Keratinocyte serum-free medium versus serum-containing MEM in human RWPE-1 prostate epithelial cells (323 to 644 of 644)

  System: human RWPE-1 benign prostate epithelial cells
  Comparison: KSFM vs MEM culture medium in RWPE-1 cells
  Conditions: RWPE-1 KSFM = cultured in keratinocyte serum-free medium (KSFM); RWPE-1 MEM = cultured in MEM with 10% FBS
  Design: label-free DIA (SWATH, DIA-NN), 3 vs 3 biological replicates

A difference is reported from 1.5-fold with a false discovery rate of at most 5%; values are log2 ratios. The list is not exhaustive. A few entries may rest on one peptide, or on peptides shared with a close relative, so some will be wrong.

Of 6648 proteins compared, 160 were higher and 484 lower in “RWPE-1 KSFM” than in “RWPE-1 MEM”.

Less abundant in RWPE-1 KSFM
  UHRF1 E3 ubiquitin-protein ligase UHRF1 [Q96T88]: -1.0, 3/3 agree
  DNAJA1 DnaJ homolog subfamily A member 1 [P31689]: -1.0, 3/3 agree
  IRF2BP2 Interferon regulatory factor 2-binding protein 2 [Q7Z5L9]: -1.0, 3/3 agree
  MMADHC Cobalamin trafficking protein CblD [Q9H3L0]: -1.0, 2/2 agree
  PLEKHG3 Pleckstrin homology domain-containing family G member 3 [A1L390]: -1.0, 3/3 agree
  MACC1 Metastasis-associated in colon cancer protein 1 [Q6ZN28]: -1.0, 3/3 agree
  EXT2 Exostosin-2 [Q93063]: -1.0, 3/3 agree
  RHPN2 Rhophilin-2 [Q8IUC4]: -1.0, 3/3 agree
  JUNB Transcription factor JunB [P17275]: -1.0, 3/3 agree
  MARCKS Myristoylated alanine-rich C-kinase substrate [P29966]: -1.0, 3/3 agree
  S100A9 Protein S100-A9 [P06702]: -1.0, 3/3 agree
  RNF181 E3 ubiquitin-protein ligase RNF181 [Q9P0P0]: -1.0, 3/3 agree
  ECE1 Endothelin-converting enzyme 1 [P42892]: -1.0, 3/3 agree
  CGN Cingulin [Q9P2M7]: -1.0, 3/3 agree
  CHMP4B Charged multivesicular body protein 4b [Q9H444]: -1.0, 3/3 agree
  SSX2IP Afadin- and alpha-actinin-binding protein [Q9Y2D8]: -1.0, 3/3 agree
  PTTG1IP Pituitary tumor-transforming gene 1 protein-interacting protein [P53801]: -1.0, 3/3 agree
  RBM47 RNA-binding protein 47 [A0AV96]: -1.0, 3/3 agree
  TRIM38 E3 ubiquitin-protein ligase TRIM38 [O00635]: -1.0, 3/3 agree
  ATP6AP2 Renin receptor [O75787]: -1.0, 3/3 agree
  CASP1 Caspase-1 [P29466]: -1.0, 3/3 agree
  NDFIP2 NEDD4 family-interacting protein 2 [Q9NV92]: -1.0, 3/3 agree
  TSPYL1 Testis-specific Y-encoded-like protein 1 [Q9H0U9]: -1.0, 3/3 agree
  HLA-F HLA class I histocompatibility antigen, alpha chain F [P30511]: -1.0, 2/2 agree
  DAB2IP Disabled homolog 2-interacting protein [Q5VWQ8]: -1.0, 3/3 agree
  B4GALNT2 Beta-1,4 N-acetylgalactosaminyltransferase 2 [Q8NHY0]: -1.0, 3/3 agree
  GOLM2 Protein GOLM2 [Q6P4E1]: -1.0, 2/2 agree
  CEP350 Centrosome-associated protein 350 [Q5VT06]: -1.0, 3/3 agree
  SLC12A6 Solute carrier family 12 member 6 [Q9UHW9]: -1.0, 3/3 agree
  ECD Protein ecdysoneless homolog [O95905]: -1.0, 3/3 agree
  SARG Specifically androgen-regulated gene protein [Q9BW04]: -1.0, 3/3 agree
  NCK2 Cytoplasmic protein NCK2 [O43639]: -1.0, 2/2 agree
  CAMK1 Calcium/calmodulin-dependent protein kinase type 1 [Q14012]: -1.0, 2/2 agree
  NT5C2 Cytosolic purine 5'-nucleotidase [P49902]: -1.0, 3/3 agree
  DNAJB14 DnaJ homolog subfamily B member 14 [Q8TBM8]: -1.0, 3/3 agree
  GABARAPL2 Gamma-aminobutyric acid receptor-associated protein-like 2 [P60520]: -1.0, 3/3 agree
  SLC25A28 Mitoferrin-2 [Q96A46]: -0.9, 3/3 agree
  SPHK1 Sphingosine kinase 1 [Q9NYA1]: -0.9, 3/3 agree
  OTUD5 OTU domain-containing protein 5 [Q96G74]: -0.9, 3/3 agree
  SLC1A3 Excitatory amino acid transporter 1 [P43003]: -0.9, 3/3 agree
  CDCP1 CUB domain-containing protein 1 [Q9H5V8]: -0.9, 3/3 agree
  NGLY1 Peptide-N(4)-(N-acetyl-beta-glucosaminyl)asparagine amidase [Q96IV0]: -0.9, 3/3 agree
  PAWR PRKC apoptosis WT1 regulator protein [Q96IZ0]: -0.9, 3/3 agree
  HSPA1A/HSPA1B Heat shock 70 kDa protein 1A [P0DMV8]: -0.9, 3/3 agree
  RNF13 E3 ubiquitin-protein ligase RNF13 [O43567]: -0.9, 3/3 agree
  HSPB8 Heat shock protein beta-8 [Q9UJY1]: -0.9, 3/3 agree
  ENPP4 Bis(5'-adenosyl)-triphosphatase ENPP4 [Q9Y6X5]: -0.9, 3/3 agree
  TUSC3 Dolichyl-diphosphooligosaccharide--protein glycosyltransferase subunit TUSC3 [Q13454]: -0.9, 2/2 agree
  GDE1 Glycerophosphodiester phosphodiesterase 1 [Q9NZC3]: -0.9, 3/3 agree
  APH1A Gamma-secretase subunit APH-1A [Q96BI3]: -0.9, 3/3 agree
  PLD2 Phospholipase D2 [O14939]: -0.9, 3/3 agree
  NEBL Nebulette [O76041]: -0.9, 2/2 agree
  C4A/C4B Complement C4-A [P0C0L4]: -0.9, 2/2 agree
  OSTM1 Osteopetrosis-associated transmembrane protein 1 [Q86WC4]: -0.9, 3/3 agree
  HLA-E HLA class I histocompatibility antigen, alpha chain E [P13747]: -0.9, 2/2 agree
  PEX2 Peroxisome biogenesis factor 2 [P28328]: -0.9, 3/3 agree
  NUB1 NEDD8 ultimate buster 1 [Q9Y5A7]: -0.9, 3/3 agree
  CTSH Pro-cathepsin H [P09668]: -0.9, 3/3 agree
  AAGAB Alpha- and gamma-adaptin-binding protein p34 [Q6PD74]: -0.9, 2/2 agree
  CLIP4 CAP-Gly domain-containing linker protein 4 [Q8N3C7]: -0.9, 2/2 agree
  ALKBH7 Alpha-ketoglutarate-dependent dioxygenase alkB homolog 7, mitochondrial [Q9BT30]: -0.9, 2/2 agree
  CTTNBP2NL CTTNBP2 N-terminal-like protein [Q9P2B4]: -0.9, 3/3 agree
  BCL10 B-cell lymphoma/leukemia 10 [O95999]: -0.9, 3/3 agree
  AP1G2 AP-1 complex subunit gamma-like 2 [O75843]: -0.9, 3/3 agree
  ASF1B Histone chaperone ASF1B [Q9NVP2]: -0.9, 2/2 agree
  CYB5R4 Cytochrome b5 reductase 4 [Q7L1T6]: -0.9, 3/3 agree
  ITGAV Integrin alpha-V [P06756]: -0.9, 3/3 agree
  DPYD Dihydropyrimidine dehydrogenase [NADP(+)] [Q12882]: -0.9, 3/3 agree
  IFIT5 Interferon-induced protein with tetratricopeptide repeats 5 [Q13325]: -0.9, 3/3 agree
  MCRIP1 Mapk-regulated corepressor-interacting protein 1 [C9JLW8]: -0.9, 3/3 agree
  NCBP2AS2 Protein NCBP2AS2 [Q69YL0]: -0.9, 3/3 agree
  TFDP1 Transcription factor Dp-1 [Q14186]: -0.9, 3/3 agree
  BCL9L B-cell CLL/lymphoma 9-like protein [Q86UU0]: -0.9, 3/3 agree
  JUP Junction plakoglobin [P14923]: -0.9, 3/3 agree
  CAMK2G Calcium/calmodulin-dependent protein kinase type II subunit gamma [Q13555]: -0.9, 3/3 agree
  SCD5 Stearoyl-CoA desaturase 5 [Q86SK9]: -0.9, 3/3 agree
  ADAM10 Disintegrin and metalloproteinase domain-containing protein 10 [O14672]: -0.9, 3/3 agree
  MYD88 Myeloid differentiation primary response protein MyD88 [Q99836]: -0.9, 3/3 agree
  ANKRD13A Ankyrin repeat domain-containing protein 13A [Q8IZ07]: -0.9, 3/3 agree
  KIF1C Kinesin-like protein KIF1C [O43896]: -0.9, 3/3 agree
  EGLN1 Egl nine homolog 1 [Q9GZT9]: -0.9, 3/3 agree
  DAPK3 Death-associated protein kinase 3 [O43293]: -0.9, 3/3 agree
  TAPBP Tapasin [O15533]: -0.9, 3/3 agree
  CHURC1 Protein Churchill [Q8WUH1]: -0.9, 3/3 agree
  TOR1B Torsin-1B [O14657]: -0.9, 3/3 agree
  KRT18 Keratin, type I cytoskeletal 18 [P05783]: -0.9, 3/3 agree
  CD63 CD63 antigen [P08962]: -0.9, 3/3 agree
  STAT3 Signal transducer and activator of transcription 3 [P40763]: -0.9, 3/3 agree
  ADGRG6 Adhesion G-protein coupled receptor G6 [Q86SQ4]: -0.9, 3/3 agree
  CCDC186 Coiled-coil domain-containing protein 186 [Q7Z3E2]: -0.9, 3/3 agree
  ZFYVE16 Zinc finger FYVE domain-containing protein 16 [Q7Z3T8]: -0.9, 3/3 agree
  HECTD1 E3 ubiquitin-protein ligase HECTD1 [Q9ULT8]: -0.9, 3/3 agree
  ANXA9 Annexin A9 [O76027]: -0.9, 3/3 agree
  HIP1R Huntingtin-interacting protein 1-related protein [O75146]: -0.9, 3/3 agree
  UBE2D1 Ubiquitin-conjugating enzyme E2 D1 [P51668]: -0.9, 3/3 agree
  STX3 Syntaxin-3 [Q13277]: -0.9, 3/3 agree
  NFKBIB NF-kappa-B inhibitor beta [Q15653]: -0.8, 3/3 agree
  CDR2L Cerebellar degeneration-related protein 2-like [Q86X02]: -0.8, 3/3 agree
  ITGA3 Integrin alpha-3 [P26006]: -0.8, 3/3 agree
  TJP1 Tight junction protein 1 [Q07157]: -0.8, 3/3 agree
  FDFT1 Squalene synthase [P37268]: -0.8, 3/3 agree
  ALG13 UDP-N-acetylglucosamine transferase subunit ALG13 [Q9NP73]: -0.8, 3/3 agree
  ATP6AP1 V-type proton ATPase subunit S1 [Q15904]: -0.8, 3/3 agree
  ANXA11 Annexin A11 [P50995]: -0.8, 3/3 agree
  NECTIN2 Nectin-2 [Q92692]: -0.8, 3/3 agree
  IL1RN Interleukin-1 receptor antagonist protein [P18510]: -0.8, 3/3 agree
  UQCC6 Ubiquinol-cytochrome c reductase complex assembly factor 6 [Q69YU5]: -0.8, 2/2 agree
  VPS37B Vacuolar protein sorting-associated protein 37B [Q9H9H4]: -0.8, 2/2 agree
  RPS29 Small ribosomal subunit protein uS14 [P62273]: -0.8, 3/3 agree
  FAM76B Protein FAM76B [Q5HYJ3]: -0.8, 2/2 agree
  SP100 Nuclear autoantigen Sp-100 [P23497]: -0.8, 3/3 agree
  ATP8B1 Phospholipid-transporting ATPase IC [O43520]: -0.8, 3/3 agree
  SMPD1 Sphingomyelin phosphodiesterase [P17405]: -0.8, 3/3 agree
  CHIC2 Cysteine-rich hydrophobic domain-containing protein 2 [Q9UKJ5]: -0.8, 3/3 agree
  MAP1LC3B2/MAP1LC3B Microtubule-associated protein 1 light chain 3 beta 2 [A6NCE7]: -0.8, 3/3 agree
  PARP14 Protein mono-ADP-ribosyltransferase PARP14 [Q460N5]: -0.8, 3/3 agree
  TRIM22 E3 ubiquitin-protein ligase TRIM22 [Q8IYM9]: -0.8, 3/3 agree
  PRNP Major prion protein [P04156]: -0.8, 3/3 agree
  PHLDB2 Pleckstrin homology-like domain family B member 2 [Q86SQ0]: -0.8, 3/3 agree
  TMSB10 Thymosin beta-10 [P63313]: -0.8, 3/3 agree
  KIAA0513 Uncharacterized protein KIAA0513 [O60268]: -0.8, 3/3 agree
  TAX1BP3 Tax1-binding protein 3 [O14907]: -0.8, 3/3 agree
  SLC6A9 Sodium- and chloride-dependent glycine transporter 1 [P48067]: -0.8, 3/3 agree
  FTH1 Ferritin heavy chain [P02794]: -0.8, 3/3 agree
  TMEM63A Mechanosensitive cation channel TMEM63A [O94886]: -0.8, 3/3 agree
  LASP1 LIM and SH3 domain protein 1 [Q14847]: -0.8, 3/3 agree
  INAVA Innate immunity activator protein [Q3KP66]: -0.8, 3/3 agree
  MAGED2 Melanoma-associated antigen D2 [Q9UNF1]: -0.8, 3/3 agree
  IGF1R Insulin-like growth factor 1 receptor [P08069]: -0.8, 3/3 agree
  ASB3 Ankyrin repeat and SOCS box protein 3 [Q9Y575]: -0.8, 3/3 agree
  RAB13 Ras-related protein Rab-13 [P51153]: -0.8, 3/3 agree
  ARMC9 LisH domain-containing protein ARMC9 [Q7Z3E5]: -0.8, 3/3 agree
  TIMP3 Metalloproteinase inhibitor 3 [P35625]: -0.8, 3/3 agree
  TMEM259 Membralin [Q4ZIN3]: -0.8, 3/3 agree
  SPINT2 Kunitz-type protease inhibitor 2 [O43291]: -0.8, 3/3 agree
  SHKBP1 SH3KBP1-binding protein 1 [Q8TBC3]: -0.8, 2/2 agree
  RAB11A Ras-related protein Rab-11A [P62491]: -0.8, 3/3 agree
  BAG3 BAG family molecular chaperone regulator 3 [O95817]: -0.8, 3/3 agree
  FADS2 Acyl-CoA 6-desaturase [O95864]: -0.8, 3/3 agree
  GSE1 Genetic suppressor element 1 [Q14687]: -0.8, 3/3 agree
  TOM1L2 TOM1-like protein 2 [Q6ZVM7]: -0.8, 3/3 agree
  BTN2A1 Butyrophilin subfamily 2 member A1 [Q7KYR7]: -0.8, 3/3 agree
  PSAP Prosaposin [P07602]: -0.8, 3/3 agree
  PPP1R18 Phostensin [Q6NYC8]: -0.8, 3/3 agree
  MAP1B Microtubule-associated protein 1B [P46821]: -0.8, 3/3 agree
  SMAD3 Mothers against decapentaplegic homolog 3 [P84022]: -0.8, 3/3 agree
  PPP2R1B Serine/threonine-protein phosphatase 2A 65 kDa regulatory subunit A beta isoform [P30154]: -0.8, 3/3 agree
  PARP4 Protein mono-ADP-ribosyltransferase PARP4 [Q9UKK3]: -0.8, 3/3 agree
  NLRP2 NACHT, LRR and PYD domains-containing protein 2 [Q9NX02]: -0.8, 3/3 agree
  GLG1 Golgi apparatus protein 1 [Q92896]: -0.8, 3/3 agree
  ARL15 ADP-ribosylation factor-like protein 15 [Q9NXU5]: -0.8, 3/3 agree
  CYTH3 Cytohesin-3 [O43739]: -0.8, 3/3 agree
  TCIRG1 V-type proton ATPase 116 kDa subunit a 3 [Q13488]: -0.8, 3/3 agree
  CHMP3 Charged multivesicular body protein 3 [Q9Y3E7]: -0.8, 3/3 agree
  TMBIM6 Bax inhibitor 1 [P55061]: -0.8, 3/3 agree
  CANT1 Soluble calcium-activated nucleotidase 1 [Q8WVQ1]: -0.8, 3/3 agree
  ST3GAL4 CMP-N-acetylneuraminate-beta-galactosamide-alpha-2,3-sialyltransferase 4 [Q11206]: -0.8, 3/3 agree
  NOM1 Nucleolar MIF4G domain-containing protein 1 [Q5C9Z4]: -0.8, 3/3 agree
  MAL2 Protein MAL2 [Q969L2]: -0.8, 3/3 agree
  UPP1 Uridine phosphorylase 1 [Q16831]: -0.8, 2/2 agree
  CTNND1 Catenin delta-1 [O60716]: -0.8, 3/3 agree
  RAC2 Ras-related C3 botulinum toxin substrate 2 [P15153]: -0.8, 3/3 agree
  BLOC1S1 Biogenesis of lysosome-related organelles complex 1 subunit 1 [P78537]: -0.8, 2/2 agree
  NUFIP2 FMR1-interacting protein NUFIP2 [Q7Z417]: -0.8, 3/3 agree
  ORMDL2 ORM1-like protein 2 [Q53FV1]: -0.8, 3/3 agree
  IFI35 Interferon-induced 35 kDa protein [P80217]: -0.8, 3/3 agree
  CHSY1 Chondroitin sulfate synthase 1 [Q86X52]: -0.8, 3/3 agree
  GALNT3 Polypeptide N-acetylgalactosaminyltransferase 3 [Q14435]: -0.7, 3/3 agree
  CAPRIN1 Caprin-1 [Q14444]: -0.7, 3/3 agree
  MET Hepatocyte growth factor receptor [P08581]: -0.7, 3/3 agree
  PANK3 Pantothenate kinase 3 [Q9H999]: -0.7, 3/3 agree
  HECA Headcase protein homolog [Q9UBI9]: -0.7, 3/3 agree
  PPP1R13L RelA-associated inhibitor [Q8WUF5]: -0.7, 3/3 agree
  SH2D4A SH2 domain-containing protein 4A [Q9H788]: -0.7, 3/3 agree
  LMO7 LIM domain only protein 7 [Q8WWI1]: -0.7, 3/3 agree
  PHLDA2 Pleckstrin homology-like domain family A member 2 [Q53GA4]: -0.7, 3/3 agree
  PATJ InaD-like protein [Q8NI35]: -0.7, 3/3 agree
  SNX33 Sorting nexin-33 [Q8WV41]: -0.7, 3/3 agree
  FAIM Fas apoptotic inhibitory molecule 1 [Q9NVQ4]: -0.7, 3/3 agree
  CHCHD2P9/CHCHD2 Putative coiled-coil-helix-coiled-coil-helix domain-containing protein CHCHD2P9, mitochondrial [Q5T1J5]: -0.7, 3/3 agree
  STBD1 Starch-binding domain-containing protein 1 [O95210]: -0.7, 3/3 agree
  LIPA Lysosomal acid lipase/cholesteryl ester hydrolase [P38571]: -0.7, 3/3 agree
  RTF2 Replication termination factor 2 [Q9BY42]: -0.7, 3/3 agree
  PARP9 Protein mono-ADP-ribosyltransferase PARP9 [Q8IXQ6]: -0.7, 3/3 agree
  ERBB2 Receptor tyrosine-protein kinase erbB-2 [P04626]: -0.7, 3/3 agree
  PEDS1 Plasmanylethanolamine desaturase 1 [A5PLL7]: -0.7, 3/3 agree
  LAMB3 Laminin subunit beta-3 [Q13751]: -0.7, 3/3 agree
  HELLS Lymphoid-specific helicase [Q9NRZ9]: -0.7, 3/3 agree
  TSC22D4 TSC22 domain family protein 4 [Q9Y3Q8]: -0.7, 3/3 agree
  MYOF Myoferlin [Q9NZM1]: -0.7, 3/3 agree
  ADAM15 Disintegrin and metalloproteinase domain-containing protein 15 [Q13444]: -0.7, 3/3 agree
  RPS10 Small ribosomal subunit protein eS10 [P46783]: -0.7, 3/3 agree
  KIAA1671 Uncharacterized protein KIAA1671 [Q9BY89]: -0.7, 3/3 agree
  ADAM9 Disintegrin and metalloproteinase domain-containing protein 9 [Q13443]: -0.7, 3/3 agree
  RBMS2 RNA-binding motif, single-stranded-interacting protein 2 [Q15434]: -0.7, 3/3 agree
  STAU1 Double-stranded RNA-binding protein Staufen homolog 1 [O95793]: -0.7, 3/3 agree
  MRFAP1 MORF4 family-associated protein 1 [Q9Y605]: -0.7, 2/2 agree
  SAMD4B Protein Smaug homolog 2 [Q5PRF9]: -0.7, 3/3 agree
  CD109 CD109 antigen [Q6YHK3]: -0.7, 3/3 agree
  NAB2 NGFI-A-binding protein 2 [Q15742]: -0.7, 3/3 agree
  SERINC3 Serine incorporator 3 [Q13530]: -0.7, 2/2 agree
  FGF2 Fibroblast growth factor 2 [P09038]: -0.7, 3/3 agree
  ANTXR1 Anthrax toxin receptor 1 [Q9H6X2]: -0.7, 3/3 agree
  CHMP4C Charged multivesicular body protein 4c [Q96CF2]: -0.7, 3/3 agree
  RAB8B Ras-related protein Rab-8B [Q92930]: -0.7, 3/3 agree
  SH3BGRL3 SH3 domain-binding glutamic acid-rich-like protein 3 [Q9H299]: -0.7, 3/3 agree
  SNX3 Sorting nexin-3 [O60493]: -0.7, 3/3 agree
  PRRC2B Protein PRRC2B [Q5JSZ5]: -0.7, 3/3 agree
  SLC17A5 Sialin [Q9NRA2]: -0.7, 3/3 agree
  SLC16A2 Monocarboxylate transporter 8 [P36021]: -0.7, 2/2 agree
  POMGNT2 Protein O-linked-mannose beta-1,4-N-acetylglucosaminyltransferase 2 [Q8NAT1]: -0.7, 2/2 agree
  ERBIN Erbin [Q96RT1]: -0.7, 3/3 agree
  MPRIP Myosin phosphatase Rho-interacting protein [Q6WCQ1]: -0.7, 3/3 agree
  OS9 Protein OS-9 [Q13438]: -0.7, 3/3 agree
  SMAD2 Mothers against decapentaplegic homolog 2 [Q15796]: -0.7, 3/3 agree
  RAB25 Ras-related protein Rab-25 [P57735]: -0.7, 3/3 agree
  CD2BP2 CD2 antigen cytoplasmic tail-binding protein 2 [O95400]: -0.7, 3/3 agree
  STK4 Serine/threonine-protein kinase 4 [Q13043]: -0.7, 3/3 agree
  SH3YL1 SH3 domain-containing YSC84-like protein 1 [Q96HL8]: -0.7, 3/3 agree
  ITGA6 Integrin alpha-6 [P23229]: -0.7, 3/3 agree
  SEL1L Protein sel-1 homolog 1 [Q9UBV2]: -0.7, 3/3 agree
  RASAL2 Ras GTPase-activating protein nGAP [Q9UJF2]: -0.7, 3/3 agree
  EMB Embigin [Q6PCB8]: -0.7, 2/2 agree
  PLOD1 Procollagen-lysine,2-oxoglutarate 5-dioxygenase 1 [Q02809]: -0.7, 3/3 agree
  GMIP GEM-interacting protein [Q9P107]: -0.7, 3/3 agree
  L1RE1 LINE-1 retrotransposable element ORF1 protein [Q9UN81]: -0.7, 3/3 agree
  HMGCS1 Hydroxymethylglutaryl-CoA synthase, cytoplasmic [Q01581]: -0.7, 3/3 agree
  TIA1 Cytotoxic granule associated RNA binding protein TIA1 [P31483]: -0.7, 3/3 agree
  FBLIM1 Filamin-binding LIM protein 1 [Q8WUP2]: -0.7, 3/3 agree
  PDCL Phosducin-like protein [Q13371]: -0.7, 3/3 agree
  SDF4 45 kDa calcium-binding protein [Q9BRK5]: -0.7, 3/3 agree
  RBM42 RNA-binding protein 42 [Q9BTD8]: -0.7, 3/3 agree
  YIPF1 Protein YIPF1 [Q9Y548]: -0.7, 3/3 agree
  MAN2A1 Alpha-mannosidase 2 [Q16706]: -0.7, 3/3 agree
  S100A16 Protein S100-A16 [Q96FQ6]: -0.7, 3/3 agree
  PRKRIP1 PRKR-interacting protein 1 [Q9H875]: -0.7, 3/3 agree
  CRIPT Cysteine-rich PDZ-binding protein [Q9P021]: -0.7, 3/3 agree
  DNASE2 Deoxyribonuclease-2-alpha [O00115]: -0.7, 3/3 agree
  ENY2 Transcription and mRNA export factor ENY2 [Q9NPA8]: -0.7, 3/3 agree
  RNF213 E3 ubiquitin-protein ligase RNF213 [Q63HN8]: -0.7, 3/3 agree
  TJP2 Tight junction protein 2 [Q9UDY2]: -0.7, 3/3 agree
  MYH14 Myosin-14 [Q7Z406]: -0.7, 3/3 agree
  PARD6B Partitioning defective 6 homolog beta [Q9BYG5]: -0.7, 3/3 agree
  KCT2 Keratinocyte-associated transmembrane protein 2 [Q8NC54]: -0.7, 3/3 agree
  ILRUN Protein ILRUN [Q9H6K1]: -0.7, 3/3 agree
  CGAS Cyclic GMP-AMP synthase [Q8N884]: -0.7, 3/3 agree
  SNX11 Sorting nexin-11 [Q9Y5W9]: -0.7, 3/3 agree
  M6PR Cation-dependent mannose-6-phosphate receptor [P20645]: -0.7, 3/3 agree
  SCCPDH Saccharopine dehydrogenase-like oxidoreductase [Q8NBX0]: -0.7, 3/3 agree
  LDLR Low-density lipoprotein receptor [P01130]: -0.7, 3/3 agree
  KCTD10 BTB/POZ domain-containing adapter for CUL3-mediated RhoA degradation protein 3 [Q9H3F6]: -0.7, 3/3 agree
  BLOC1S3 Biogenesis of lysosome-related organelles complex 1 subunit 3 [Q6QNY0]: -0.6, 3/3 agree
  ZBTB7A Zinc finger and BTB domain-containing protein 7A [O95365]: -0.6, 3/3 agree
  GRB2 Growth factor receptor-bound protein 2 [P62993]: -0.6, 3/3 agree
  TMEM179B Transmembrane protein 179B [Q7Z7N9]: -0.6, 3/3 agree
  SH3GLB2 Endophilin-B2 [Q9NR46]: -0.6, 3/3 agree
  CTSD Cathepsin D [P07339]: -0.6, 3/3 agree
  FAM111A Serine protease FAM111A [Q96PZ2]: -0.6, 3/3 agree
  EVPL Envoplakin [Q92817]: -0.6, 3/3 agree
  EPS8L2 Epidermal growth factor receptor kinase substrate 8-like protein 2 [Q9H6S3]: -0.6, 3/3 agree
  CD151 CD151 antigen [P48509]: -0.6, 3/3 agree
  ITPRIP Inositol 1,4,5-trisphosphate receptor-interacting protein [Q8IWB1]: -0.6, 3/3 agree
  TLE3 Transducin-like enhancer protein 3 [Q04726]: -0.6, 3/3 agree
  B4GALT1 Beta-1,4-galactosyltransferase 1 [P15291]: -0.6, 3/3 agree
  DDR1 Epithelial discoidin domain-containing receptor 1 [Q08345]: -0.6, 3/3 agree
  ZC3HAV1 Zinc finger CCCH-type antiviral protein 1 [Q7Z2W4]: -0.6, 3/3 agree
  NFKB2 Nuclear factor NF-kappa-B p100 subunit [Q00653]: -0.6, 3/3 agree
  DNAJB1 DnaJ homolog subfamily B member 1 [P25685]: -0.6, 3/3 agree
  CREG1 Protein CREG1 [O75629]: -0.6, 3/3 agree
  LIG4 DNA ligase 4 [P49917]: -0.6, 3/3 agree
  CYTH2 Cytohesin-2 [Q99418]: -0.6, 3/3 agree
  ATP6V0D1 V-type proton ATPase subunit d 1 [P61421]: -0.6, 3/3 agree
  CD59 CD59 glycoprotein [P13987]: -0.6, 3/3 agree
  SPTY2D1 Protein SPT2 homolog [Q68D10]: -0.6, 3/3 agree
  TAPBPL Tapasin-related protein [Q9BX59]: -0.6, 3/3 agree
  NOSIP Nitric oxide synthase-interacting protein [Q9Y314]: -0.6, 3/3 agree
  STEAP4 Metalloreductase STEAP4 [Q687X5]: -0.6, 3/3 agree
  TRAF3IP2 E3 ubiquitin ligase TRAF3IP2 [O43734]: -0.6, 3/3 agree
  CHKA Choline kinase alpha [P35790]: -0.6, 3/3 agree
  NCOR2 Nuclear receptor corepressor 2 [Q9Y618]: -0.6, 3/3 agree
  ADAM17 Disintegrin and metalloproteinase domain-containing protein 17 [P78536]: -0.6, 3/3 agree
  WWC1 Protein KIBRA [Q8IX03]: -0.6, 3/3 agree
  ATP6V1G1 V-type proton ATPase subunit G 1 [O75348]: -0.6, 3/3 agree
  ATXN10 Ataxin-10 [Q9UBB4]: -0.6, 3/3 agree
  G3BP2 Ras GTPase-activating protein-binding protein 2 [Q9UN86]: -0.6, 3/3 agree
  ATP6V1D V-type proton ATPase subunit D [Q9Y5K8]: -0.6, 3/3 agree
  CTNNA2 Catenin alpha-2 [P26232]: -0.6, 3/3 agree
  SAMHD1 Deoxynucleoside triphosphate triphosphohydrolase SAMHD1 [Q9Y3Z3]: -0.6, 3/3 agree
  NDST1 Bifunctional heparan sulfate N-deacetylase/N-sulfotransferase 1 [P52848]: -0.6, 2/2 agree
  SMG6 Telomerase-binding protein EST1A [Q86US8]: -0.6, 3/3 agree
  CORO1B Coronin-1B [Q9BR76]: -0.6, 3/3 agree
  TXNDC15 Thioredoxin domain-containing protein 15 [Q96J42]: -0.6, 3/3 agree
  TMEM106B Transmembrane protein 106B [Q9NUM4]: -0.6, 3/3 agree
  ELL RNA polymerase II elongation factor ELL [P55199]: -0.6, 3/3 agree
  PKN1 Serine/threonine-protein kinase N1 [Q16512]: -0.6, 3/3 agree
  GOLM1 Golgi membrane protein 1 [Q8NBJ4]: -0.6, 3/3 agree
  MAN2B1 Lysosomal alpha-mannosidase [O00754]: -0.6, 3/3 agree
  EFNA1 Ephrin-A1 [P20827]: -0.6, 3/3 agree
  HSPH1 Heat shock protein 105 kDa [Q92598]: -0.6, 3/3 agree
  SH3GL1 Endophilin-A2 [Q99961]: -0.6, 3/3 agree
  DLX3 Homeobox protein DLX-3 [O60479]: -0.6, 3/3 agree
  SAP30L Histone deacetylase complex subunit SAP30L [Q9HAJ7]: -0.6, 3/3 agree
  SULT2B1 Sulfotransferase 2B1 [O00204]: -0.6, 3/3 agree
  ABRACL Costars family protein ABRACL [Q9P1F3]: -0.6, 3/3 agree
  NMI N-myc-interactor [Q13287]: -0.6, 3/3 agree
  CCDC50 Coiled-coil domain-containing protein 50 [Q8IVM0]: -0.6, 3/3 agree
  SDC4 Syndecan-4 [P31431]: -0.6, 3/3 agree
  CBLB E3 ubiquitin-protein ligase CBL-B [Q13191]: -0.6, 3/3 agree
  CASP7 Caspase-7 [P55210]: -0.6, 3/3 agree
  TYMP Thymidine phosphorylase [P19971]: -0.6, 3/3 agree
  TMA7 Translation machinery-associated protein 7 [Q9Y2S6]: -0.6, 3/3 agree
  SNX8 Sorting nexin-8 [Q9Y5X2]: -0.6, 3/3 agree
  ERAP2 Endoplasmic reticulum aminopeptidase 2 [Q6P179]: -0.6, 3/3 agree
  EZR Ezrin [P15311]: -0.6, 3/3 agree
  ZGPAT Zinc finger CCCH-type with G patch domain-containing protein [Q8N5A5]: -0.6, 3/3 agree
  SMG5 Nonsense-mediated mRNA decay factor SMG5 [Q9UPR3]: -0.6, 3/3 agree
  GATD1 Glutamine amidotransferase-like class 1 domain-containing protein 1 [Q8NB37]: -0.6, 3/3 agree
  CLDN1 Claudin-1 [O95832]: -0.6, 3/3 agree
  STX12 Syntaxin-12 [Q86Y82]: -0.6, 3/3 agree
  NCOA3 Nuclear receptor coactivator 3 [Q9Y6Q9]: -0.6, 3/3 agree
  CLIP1 CAP-Gly domain-containing linker protein 1 [P30622]: -0.6, 3/3 agree
  NOP53 Ribosome biogenesis protein NOP53 [Q9NZM5]: -0.6, 3/3 agree